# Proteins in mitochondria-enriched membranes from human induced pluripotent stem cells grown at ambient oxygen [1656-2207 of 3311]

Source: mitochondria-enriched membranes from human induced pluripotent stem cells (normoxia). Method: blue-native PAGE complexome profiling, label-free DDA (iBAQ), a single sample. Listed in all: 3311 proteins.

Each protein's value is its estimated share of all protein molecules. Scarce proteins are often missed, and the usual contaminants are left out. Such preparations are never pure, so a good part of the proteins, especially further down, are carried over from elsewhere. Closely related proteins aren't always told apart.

- APLP2 [Q06481]  44 ppm
- DNAJB6 [O75190]  44 ppm
- DDT/DDTL [P30046]  44 ppm
- VARS1 [P26640]  44 ppm
- GTF2I [P78347]  44 ppm
- CPNE3 [O75131]  43 ppm
- ZDHHC6 [Q9H6R6]  43 ppm
- SLC31A1 [O15431]  43 ppm
- PSME2 [Q9UL46]  43 ppm
- NUDT21 [O43809]  43 ppm
- SNRPE [P62304]  43 ppm
- USP9X/USP9Y [Q93008]  43 ppm
- HPRT1 [P00492]  43 ppm
- PEPD [P12955]  43 ppm
- EIF3K [Q9UBQ5]  43 ppm
- CYBC1 [Q9BQA9]  43 ppm
- GOLPH3 [Q9H4A6]  43 ppm
- ARFGAP1 [Q8N6T3]  43 ppm
- VPS29 [Q9UBQ0]  43 ppm
- GMPS [P49915]  43 ppm
- MICU1 [Q9BPX6]  43 ppm
- ARHGAP17/ARHGAP44 [Q68EM7]  42 ppm
- H1-3 [P16402]  42 ppm
- ITGA2 [P17301]  42 ppm
- ACP1 [P24666]  42 ppm
- KYAT1 [Q16773]  42 ppm
- SLC25A32 [Q9H2D1]  42 ppm
- MCM5 [P33992]  42 ppm
- MCM4 [P33991]  42 ppm
- DPP3 [Q9NY33]  42 ppm
- UQCC4 [Q4G0I0]  42 ppm
- VWA8 [A3KMH1]  42 ppm
- HSPA13 [P48723]  42 ppm
- HVCN1 [Q96D96]  42 ppm
- ATPAF1 [Q5TC12]  42 ppm
- SEC13 [P55735]  42 ppm
- AP1G1 [O43747]  42 ppm
- SEMA6A [Q9H2E6]  42 ppm
- PFKP [Q01813]  42 ppm
- TEX264 [Q9Y6I9]  41 ppm
- NME4 [O00746]  41 ppm
- MRRF [Q96E11]  41 ppm
- CERS6 [Q6ZMG9]  41 ppm
- COL18A1 [P39060]  41 ppm
- CBX3 [Q13185]  41 ppm
- TAP1 [Q03518]  41 ppm
- ABCF1 [Q8NE71]  41 ppm
- SNRPD1 [P62314]  41 ppm
- CPS1 [P31327]  41 ppm
- NOCT [Q9UK39]  41 ppm
- GSPT1 [P15170]  41 ppm
- SH3GLB1 [Q9Y371]  41 ppm
- POLR2C [P19387]  41 ppm
- MRM1 [Q6IN84]  41 ppm
- PSMC4 [P43686]  41 ppm
- ANP32B [Q92688]  41 ppm
- ASAH1 [Q13510]  41 ppm
- MRPS10 [P82664]  41 ppm
- RFT1 [Q96AA3]  41 ppm
- TLCD3A [Q8TBR7]  41 ppm
- XXYLT1 [Q8NBI6]  40 ppm
- SELENOH [Q8IZQ5]  40 ppm
- GPX4 [P36969]  40 ppm
- ARCN1 [P48444]  40 ppm
- TJP1 [Q07157]  40 ppm
- HDAC2 [Q92769]  40 ppm
- AHSA1 [O95433]  40 ppm
- LACTB2 [Q53H82]  40 ppm
- FARSB [Q9NSD9]  39 ppm
- SV2A [Q7L0J3]  39 ppm
- UMPS [P11172]  39 ppm
- IMPDH2 [P12268]  39 ppm
- TMEM65 [Q6PI78]  39 ppm
- SNX5 [Q9Y5X3]  39 ppm
- CBX5 [P45973]  39 ppm
- RBM3 [P98179]  39 ppm
- RTCB [Q9Y3I0]  39 ppm
- TPM1 [P09493]  39 ppm
- PAFAH1B2 [P68402]  39 ppm
- PXMP2 [Q9NR77]  39 ppm
- PRORP [O15091]  39 ppm
- PRMT5 [O14744]  39 ppm
- CHP1 [Q99653]  38 ppm
- EIF3B [P55884]  38 ppm
- GMFB [P60983]  38 ppm
- COPS3 [Q9UNS2]  38 ppm
- USP5 [P45974]  38 ppm
- MTARC1 [Q5VT66]  38 ppm
- PI4K2A [Q9BTU6]  38 ppm
- ECE1 [P42892]  38 ppm
- SQLE [Q14534]  38 ppm
- BLVRA [P53004]  38 ppm
- PSME3 [P61289]  38 ppm
- CLCC1 [Q96S66]  38 ppm
- PSMD14 [O00487]  38 ppm
- FGF2 [P09038]  38 ppm
- CHMP1A [Q9HD42]  38 ppm
- AP2S1 [P53680]  38 ppm
- ERGIC2 [Q96RQ1]  38 ppm
- LYPLA2 [O95372]  38 ppm
- KIF5B [P33176]  38 ppm
- LGALS1 [P09382]  37 ppm
- FMC1/LUC7L2 [Q96HJ9]  37 ppm
- SLC5A6 [Q9Y289]  37 ppm
- GRB2 [P62993]  37 ppm
- MTDH [Q86UE4]  37 ppm
- AP2A1 [O95782]  37 ppm
- NDUFA4L2 [Q9NRX3]  37 ppm
- RALY [Q9UKM9]  37 ppm
- ANKRD46 [Q86W74]  37 ppm
- TMX3 [Q96JJ7]  37 ppm
- UBIAD1 [Q9Y5Z9]  37 ppm
- STXBP3 [O00186]  37 ppm
- DSG2 [Q14126]  37 ppm
- ADRM1 [Q16186]  37 ppm
- LYRM2 [Q9NU23]  37 ppm
- RUSF1 [Q96GQ5]  37 ppm
- TUBB3 [Q13509]  37 ppm
- YBX3 [P16989]  37 ppm
- QSOX2 [Q6ZRP7]  37 ppm
- GRPEL2 [Q8TAA5]  37 ppm
- MXRA7 [P84157]  37 ppm
- HINT1 [P49773]  37 ppm
- ESYT2 [A0FGR8]  37 ppm
- TOR1A [O14656]  37 ppm
- PLOD3 [O60568]  37 ppm
- ACAA1 [P09110]  37 ppm
- PLIN2 [Q99541]  36 ppm
- CD44 [P16070]  36 ppm
- TLN1 [Q9Y490]  36 ppm
- CERS1 [P27544]  36 ppm
- LMAN2L [Q9H0V9]  36 ppm
- HGS [O14964]  36 ppm
- USP14 [P54578]  36 ppm
- SF1 [Q15637]  36 ppm
- EWSR1 [Q01844]  36 ppm
- PRPF19 [Q9UMS4]  36 ppm
- TIA1 [P31483]  36 ppm
- CLU [P10909]  36 ppm
- TRMT112 [Q9UI30]  36 ppm
- STX4 [Q12846]  36 ppm
- RARS2 [Q5T160]  36 ppm
- AIF1L [Q9BQI0]  36 ppm
- P3H2 [Q8IVL5]  36 ppm
- ERMP1 [Q7Z2K6]  36 ppm
- COPS4 [Q9BT78]  36 ppm
- CHST14 [Q8NCH0]  36 ppm
- STXBP2 [Q15833]  35 ppm
- ACSF2 [Q96CM8]  35 ppm
- COPE [O14579]  35 ppm
- ACTR1A [P61163]  35 ppm
- SH3GLB2 [Q9NR46]  35 ppm
- SLC25A33 [Q9BSK2]  35 ppm
- NIT1 [Q86X76]  35 ppm
- PSMC3 [P17980]  35 ppm
- CHCHD6 [Q9BRQ6]  35 ppm
- AKAP12 [Q02952]  35 ppm
- SFXN4 [Q6P4A7]  35 ppm
- ATP6V1C1 [P21283]  35 ppm
- LEMD2 [Q8NC56]  35 ppm
- PLAAT3 [P53816]  35 ppm
- PAFAH1B1 [P43034]  35 ppm
- CDIPT [O14735]  35 ppm
- LMNB2 [Q03252]  35 ppm
- LAMB2 [P55268]  35 ppm
- TSPAN14 [Q8NG11]  35 ppm
- PSAP [P07602]  35 ppm
- SRM [P19623]  34 ppm
- COPS8 [Q99627]  34 ppm
- PDCD6IP [Q8WUM4]  34 ppm
- CNPY3 [Q9BT09]  34 ppm
- SLC44A1 [Q8WWI5]  34 ppm
- ATL3 [Q6DD88]  34 ppm
- PSMD4 [P55036]  34 ppm
- GLOD4 [Q9HC38]  34 ppm
- PSMD12 [O00232]  34 ppm
- CLPTM1L [Q96KA5]  34 ppm
- PROM1 [O43490]  34 ppm
- LYRM7 [Q5U5X0]  34 ppm
- ECHDC1 [Q9NTX5]  34 ppm
- FADS3 [Q9Y5Q0]  34 ppm
- QTRT1 [Q9BXR0]  34 ppm
- GTPBP8 [Q8N3Z3]  34 ppm
- GALNT3 [Q14435]  34 ppm
- NLRP2 [Q9NX02]  34 ppm
- NUP35 [Q8NFH5]  34 ppm
- BPNT2 [Q9NX62]  34 ppm
- CARS2 [Q9HA77]  34 ppm
- TFB1M [Q8WVM0]  34 ppm
- LDAF1 [Q96B96]  33 ppm
- NOA1 [Q8NC60]  33 ppm
- ATP2A3 [Q93084]  33 ppm
- GSTZ1 [O43708]  33 ppm
- LUC7L3 [O95232]  33 ppm
- AP2B1 [P63010]  33 ppm
- ATP2C1 [P98194]  33 ppm
- UFL1 [O94874]  33 ppm
- CYB5R1 [Q9UHQ9]  33 ppm
- JPT2 [Q9H910]  33 ppm
- MOB1A/MOB1B [Q9H8S9]  33 ppm
- TRMT61B [Q9BVS5]  33 ppm
- SRPRA [P08240]  33 ppm
- DNMT3B [Q9UBC3]  33 ppm
- SGPP1 [Q9BX95]  33 ppm
- U2AF2 [P26368]  33 ppm
- YIF1A [O95070]  33 ppm
- RSU1 [Q15404]  33 ppm
- ABCC1 [P33527]  32 ppm
- GPX1 [P07203]  32 ppm
- SH3GL1 [Q99961]  32 ppm
- QPRT [Q15274]  32 ppm
- EPN1 [Q9Y6I3]  32 ppm
- STX5 [Q13190]  32 ppm
- PTPN2 [P17706]  32 ppm
- USP10 [Q14694]  32 ppm
- GNAI1 [P63096]  32 ppm
- CPSF6 [Q16630]  32 ppm
- DNAJC5 [Q9H3Z4]  32 ppm
- VPS26B [Q4G0F5]  32 ppm
- DCUN1D1 [Q96GG9]  32 ppm
- CD320 [Q9NPF0]  32 ppm
- NSUN4 [Q96CB9]  32 ppm
- CD47 [Q08722]  32 ppm
- HDHD3 [Q9BSH5]  32 ppm
- UXS1 [Q8NBZ7]  32 ppm
- SLC30A9 [Q6PML9]  32 ppm
- VAMP7 [P51809]  32 ppm
- DIS3 [Q9Y2L1]  32 ppm
- CTPS1 [P17812]  32 ppm
- NPC1 [O15118]  32 ppm
- HRAS [P01112]  32 ppm
- TFEB/MITF [P19484]  32 ppm
- C11orf98 [E9PRG8]  31 ppm
- PGLS [O95336]  31 ppm
- BNIP1 [Q12981]  31 ppm
- C1GALT1C1 [Q96EU7]  31 ppm
- GNPAT [O15228]  31 ppm
- PPP1CC [P36873]  31 ppm
- CCDC90B [Q9GZT6]  31 ppm
- CAB39 [Q9Y376]  31 ppm
- MSH6 [P52701]  31 ppm
- ZDHHC13 [Q8IUH4]  31 ppm
- PDLIM7 [Q9NR12]  31 ppm
- SRP72 [O76094]  31 ppm
- COPZ1 [P61923]  31 ppm
- SAE1 [Q9UBE0]  31 ppm
- TPR [P12270]  31 ppm
- NFS1 [Q9Y697]  31 ppm
- CUL1 [Q13616]  31 ppm
- NUDT12 [Q9BQG2]  31 ppm
- EXTL3 [O43909]  31 ppm
- PSEN1 [P49768]  31 ppm
- S100A13 [Q99584]  31 ppm
- HARS2 [P49590]  31 ppm
- PC [P11498]  31 ppm
- SEPTIN10 [Q9P0V9]  31 ppm
- PXDN [Q92626]  31 ppm
- COX18 [Q8N8Q8]  30 ppm
- TM7SF3 [Q9NS93]  30 ppm
- MCAT [Q8IVS2]  30 ppm
- UBLCP1 [Q8WVY7]  30 ppm
- PLPBP [O94903]  30 ppm
- FXN [Q16595]  30 ppm
- RCE1 [Q9Y256]  30 ppm
- CLN8 [Q9UBY8]  30 ppm
- NTMT1 [Q9BV86]  30 ppm
- ACOX1 [Q15067]  30 ppm
- TBL2 [Q9Y4P3]  30 ppm
- ELAC2 [Q9BQ52]  30 ppm
- CAPNS1 [P04632]  30 ppm
- NAP1L4 [Q99733]  30 ppm
- SPG7 [Q9UQ90]  30 ppm
- SYT1 [P21579]  30 ppm
- NUP37 [Q8NFH4]  30 ppm
- PPP3CA [Q08209]  30 ppm
- CBS [P35520]  30 ppm
- EIF3G [O75821]  30 ppm
- SIRT5 [Q9NXA8]  30 ppm
- HMGB2 [P26583]  29 ppm
- ARHGAP1 [Q07960]  29 ppm
- DDAH1 [O94760]  29 ppm
- NSUN2 [Q08J23]  29 ppm
- COQ7 [Q99807]  29 ppm
- TIMM8A [O60220]  29 ppm
- SF3B3 [Q15393]  29 ppm
- PPP2R2A [P63151]  29 ppm
- SLC27A3 [Q5K4L6]  29 ppm
- STOM [P27105]  29 ppm
- EXTL2 [Q9UBQ6]  29 ppm
- RAB20 [Q9NX57]  29 ppm
- PABPC4 [Q13310]  29 ppm
- GDE1 [Q9NZC3]  29 ppm
- GPRC5B [Q9NZH0]  29 ppm
- UBAP2L [Q14157]  29 ppm
- HSD17B11 [Q8NBQ5]  29 ppm
- CCDC124 [Q96CT7]  29 ppm
- COPG1 [Q9Y678]  28 ppm
- SNRPC [P09234]  28 ppm
- COX11 [Q9Y6N1]  28 ppm
- ACSS3 [Q9H6R3]  28 ppm
- CAD [P27708]  28 ppm
- PTGFRN [Q9P2B2]  28 ppm
- COQ8A [Q8NI60]  28 ppm
- POLRMT [O00411]  28 ppm
- PDK1 [Q15118]  28 ppm
- ICMT [O60725]  28 ppm
- PDCL [Q13371]  28 ppm
- GAP43 [P17677]  28 ppm
- EDNRB [P24530]  28 ppm
- UBAC2 [Q8NBM4]  28 ppm
- HNRNPR [O43390]  28 ppm
- GFUS [Q13630]  28 ppm
- PSMD1 [Q99460]  28 ppm
- MIA2 [Q96PC5]  27 ppm
- SLC12A4 [Q9UP95]  27 ppm
- WDR18 [Q9BV38]  27 ppm
- VPS16 [Q9H269]  27 ppm
- UQCC6 [Q69YU5]  27 ppm
- DERL2/DERL3 [Q9GZP9]  27 ppm
- IPO9 [Q96P70]  27 ppm
- VPS26A [O75436]  27 ppm
- PREB [Q9HCU5]  27 ppm
- OSBPL8 [Q9BZF1]  27 ppm
- NOLC1 [Q14978]  27 ppm
- CCAR2 [Q8N163]  27 ppm
- PPM1G [O15355]  27 ppm
- ACSL1 [P33121]  27 ppm
- GPR143 [P51810]  27 ppm
- TFG [C9JTY3]  27 ppm
- HLA-B [P01889]  27 ppm
- P3H4 [Q92791]  27 ppm
- TARS2 [Q9BW92]  27 ppm
- HSPA14 [Q0VDF9]  27 ppm
- SPNS1 [Q9H2V7]  27 ppm
- PPID [Q08752]  27 ppm
- ANP32E [Q9BTT0]  27 ppm
- YBEY [P58557]  27 ppm
- YES1 [P07947]  27 ppm
- DHRS7B [Q6IAN0]  27 ppm
- SLC25A25 [Q6KCM7]  27 ppm
- EI24 [O14681]  26 ppm
- NT5DC3 [Q86UY8]  26 ppm
- ABHD6 [Q9BV23]  26 ppm
- GFM2 [Q969S9]  26 ppm
- NPEPL1 [Q8NDH3]  26 ppm
- VMP1 [Q96GC9]  26 ppm
- RP2 [O75695]  26 ppm
- RPL22L1 [Q6P5R6]  26 ppm
- SDC4 [P31431]  26 ppm
- GATC [O43716]  26 ppm
- DNAJA2 [O60884]  26 ppm
- BLMH [Q13867]  26 ppm
- IGSF8 [Q969P0]  26 ppm
- MTAP [Q13126]  26 ppm
- DGLUCY [Q7Z3D6]  26 ppm
- GNPDA1 [P46926]  26 ppm
- LCLAT1 [Q6UWP7]  26 ppm
- DDX6 [P26196]  26 ppm
- FASTKD5 [Q7L8L6]  26 ppm
- SLC25A46 [Q96AG3]  26 ppm
- NOMO1 [Q15155]  26 ppm
- HACL1 [Q9UJ83]  26 ppm
- GLRX3 [O76003]  26 ppm
- PUM1 [Q14671]  26 ppm
- TTLL12 [Q14166]  26 ppm
- GOLGB1 [Q14789]  25 ppm
- ICAM3 [P32942]  25 ppm
- BCL2L12 [Q9HB09]  25 ppm
- TRIP11 [Q15643]  25 ppm
- SEC24A [O95486]  25 ppm
- PRR11 [Q96HE9]  25 ppm
- TM9SF1 [O15321]  25 ppm
- GDF3 [Q9NR23]  25 ppm
- LYRM4 [C9JRX8]  25 ppm
- DEGS1 [O15121]  25 ppm
- RPUSD3 [Q6P087]  25 ppm
- DRG1 [Q9Y295]  25 ppm
- MOSPD2 [Q8NHP6]  25 ppm
- NUP93 [Q8N1F7]  25 ppm
- CRIPTO/CRIPTO3 [P13385]  25 ppm
- SEH1L [Q96EE3]  25 ppm
- PDE12 [Q6L8Q7]  25 ppm
- NUP205 [Q92621]  25 ppm
- NSFL1C [Q9UNZ2]  25 ppm
- TMSB4X [P62328]  25 ppm
- PTBP2 [Q9UKA9]  25 ppm
- MALSU1 [Q96EH3]  25 ppm
- ALG11 [Q2TAA5]  25 ppm
- UBE2S [Q16763]  25 ppm
- LSG1 [Q9H089]  25 ppm
- CEMIP2 [Q9UHN6]  25 ppm
- KLC1 [Q07866]  25 ppm
- GCN1 [Q92616]  25 ppm
- GCC2 [Q8IWJ2]  25 ppm
- ZC3H15 [Q8WU90]  25 ppm
- RPUSD4 [Q96CM3]  25 ppm
- PTPMT1 [Q8WUK0]  25 ppm
- TTYH3 [Q9C0H2]  25 ppm
- RAB31 [Q13636]  25 ppm
- HIF1AN [Q9NWT6]  25 ppm
- CIAPIN1 [Q6FI81]  24 ppm
- CYRIB [Q9NUQ9]  24 ppm
- TPP2 [P29144]  24 ppm
- VANGL2 [Q9ULK5]  24 ppm
- RFC4 [P35249]  24 ppm
- ACAD10 [Q6JQN1]  24 ppm
- WARS2 [Q9UGM6]  24 ppm
- STK26 [Q9P289]  24 ppm
- DYM [Q7RTS9]  24 ppm
- NECTIN3 [Q9NQS3]  24 ppm
- TPP1 [O14773]  24 ppm
- MAP2K6 [P52564]  24 ppm
- FUT8 [Q9BYC5]  24 ppm
- DDX46 [Q7L014]  24 ppm
- UFC1 [Q9Y3C8]  24 ppm
- DEK [P35659]  24 ppm
- GBE1 [Q04446]  24 ppm
- NAA15 [Q9BXJ9]  24 ppm
- MYOF [Q9NZM1]  24 ppm
- TPBG [Q13641]  24 ppm
- SH3BGRL [O75368]  24 ppm
- RBM8A [Q9Y5S9]  24 ppm
- IDI1 [Q13907]  24 ppm
- SLC52A2 [Q9HAB3]  24 ppm
- RIDA [P52758]  24 ppm
- SLC4A7 [Q9Y6M7]  24 ppm
- ENSA [O43768]  24 ppm
- PREP [P48147]  23 ppm
- RAB27A [P51159]  23 ppm
- EPHA2 [P29317]  23 ppm
- RCC1L [Q96I51]  23 ppm
- PDP2 [Q9P2J9]  23 ppm
- COPB1 [P53618]  23 ppm
- PDCD6 [O75340]  23 ppm
- SEC23IP [Q9Y6Y8]  23 ppm
- SELENOF [O60613]  23 ppm
- NUDT5 [Q9UKK9]  23 ppm
- MARS1 [P56192]  23 ppm
- SMDT1 [Q9H4I9]  23 ppm
- EIF3C/EIF3CL [Q99613]  23 ppm
- RAB38 [P57729]  23 ppm
- AGFG1 [P52594]  23 ppm
- GOSR2 [O14653]  23 ppm
- SRSF9 [Q13242]  23 ppm
- XRN2 [Q9H0D6]  23 ppm
- HINT3 [Q9NQE9]  23 ppm
- RBM39 [Q14498]  23 ppm
- CTPS2 [Q9NRF8]  23 ppm
- EPHB4 [P54760]  23 ppm
- GPR180 [Q86V85]  23 ppm
- SLC35A1 [P78382]  23 ppm
- ARFRP1 [Q13795]  23 ppm
- UGDH [O60701]  23 ppm
- PCYOX1L [Q8NBM8]  23 ppm
- COQ9 [O75208]  23 ppm
- LYN [P07948]  23 ppm
- NLRX1 [Q86UT6]  23 ppm
- PSPH [P78330]  23 ppm
- EIF4B [P23588]  23 ppm
- NCEH1 [Q6PIU2]  22 ppm
- SRP68 [Q9UHB9]  22 ppm
- CNDP2 [Q96KP4]  22 ppm
- LNPK [Q9C0E8]  22 ppm
- ARL5A [Q9Y689]  22 ppm
- CMPK1 [P30085]  22 ppm
- DHX15 [O43143]  22 ppm
- MAT2B [Q9NZL9]  22 ppm
- KLC2 [Q9H0B6]  22 ppm
- TM7SF2 [O76062]  22 ppm
- SLC44A2 [Q8IWA5]  22 ppm
- CLCN7 [P51798]  22 ppm
- MYG1 [Q9HB07]  22 ppm
- ARFIP2 [P53365]  22 ppm
- SRSF5 [Q13243]  22 ppm
- NTPCR [Q9BSD7]  22 ppm
- SLC39A10 [Q9ULF5]  22 ppm
- MAP1B [P46821]  22 ppm
- YIPF6 [Q96EC8]  22 ppm
- L1CAM [P32004]  22 ppm
- DAGLB [Q8NCG7]  22 ppm
- STX18 [Q9P2W9]  22 ppm
- TWF2 [Q6IBS0]  22 ppm
- SERINC1 [Q9NRX5]  22 ppm
- ATG9A [Q7Z3C6]  22 ppm
- ACOT1/ACOT2 [Q86TX2]  22 ppm
- RMND1 [Q9NWS8]  21 ppm
- DNAJB12 [Q9NXW2]  21 ppm
- MAP1S [Q66K74]  21 ppm
- CORO1B [Q9BR76]  21 ppm
- DIPK2A [Q8NDZ4]  21 ppm
- NAGK [Q9UJ70]  21 ppm
- NAE1 [Q13564]  21 ppm
- DCTN3 [O75935]  21 ppm
- DMAC2L [Q99766]  21 ppm
- PLGRKT [Q9HBL7]  21 ppm
- PRKDC [P78527]  21 ppm
- NUP85 [Q9BW27]  21 ppm
- PDIA5 [Q14554]  21 ppm
- QARS1 [P47897]  21 ppm
- TOR3A [Q9H497]  21 ppm
- RAD50 [Q92878]  21 ppm
- UROD [P06132]  21 ppm
- UBE2C [O00762]  21 ppm
- AGRN [O00468]  21 ppm
- TAP2 [Q03519]  21 ppm
- STMN3 [Q9NZ72]  21 ppm
- SLC38A10 [Q9HBR0]  21 ppm
- ITPA [Q9BY32]  21 ppm
- CDK5RAP3 [Q96JB5]  21 ppm
- SLMAP [Q14BN4]  21 ppm
- EIF5 [P55010]  21 ppm
- GPR89A/GPR89B [B7ZAQ6]  21 ppm
- NOVA2 [Q9UNW9]  21 ppm
- CMTM3 [Q96MX0]  21 ppm
- ALG2 [Q9H553]  20 ppm
- BSCL2 [Q96G97]  20 ppm
- SLC19A1 [P41440]  20 ppm
- COL6A1 [P12109]  20 ppm
- UFSP2 [Q9NUQ7]  20 ppm
- USP19 [O94966]  20 ppm
- NUP58 [Q9BVL2]  20 ppm
- IGSF1 [Q8N6C5]  20 ppm
- PON2 [Q15165]  20 ppm
- PICALM [Q13492]  20 ppm
- FLOT2 [Q14254]  20 ppm
- KIAA2013 [Q8IYS2]  20 ppm
- ACOT8 [O14734]  20 ppm
- PYGL [P06737]  20 ppm
- FBL [P22087]  20 ppm
- SDF2 [Q99470]  20 ppm
- ENPP1 [P22413]  20 ppm
- PPAT [Q06203]  20 ppm
- FAM177A1 [Q8N128]  20 ppm
- SPRYD7 [Q5W111]  20 ppm
- SEC24D [O94855]  20 ppm
- AZGP1 [P25311]  20 ppm
- WARS1 [P23381]  20 ppm
- ABCB10 [Q9NRK6]  20 ppm
- SPPL2A [Q8TCT8]  20 ppm
- SLC7A8 [Q9UHI5]  20 ppm
- GRPR [P30550]  19 ppm
- ALG3 [Q92685]  19 ppm
- METTL17 [Q9H7H0]  19 ppm
- CHORDC1 [Q9UHD1]  19 ppm
- KIF11 [P52732]  19 ppm
- ABCD4 [O14678]  19 ppm
- RAB39B [Q96DA2]  19 ppm
- MTERF3 [Q96E29]  19 ppm
- THNSL1 [Q8IYQ7]  19 ppm
- KCT2 [Q8NC54]  19 ppm
- UBE4A [Q14139]  19 ppm
- AK1 [P00568]  19 ppm